**SM 18:1;O2/14:1**

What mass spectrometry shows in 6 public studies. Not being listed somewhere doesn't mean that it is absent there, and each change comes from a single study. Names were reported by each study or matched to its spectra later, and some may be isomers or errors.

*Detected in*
  blood plasma (Homo sapiens) — 1 study
  T3M4 cells (Homo sapiens) — 1 study
  liver (Mus musculus) — 1 study
  liver tumor (Mus musculus) — 1 study
  spleen (Myotis lucifugus) — 1 study
  spleen (Myotis lucifugus with Pseudogymnoascus destructans) — 1 study
  white adipose tissue (Myotis lucifugus) — 1 study

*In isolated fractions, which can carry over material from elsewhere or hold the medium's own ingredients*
  SH-SY5Y cells, endolysosomes (Homo sapiens) — 1 study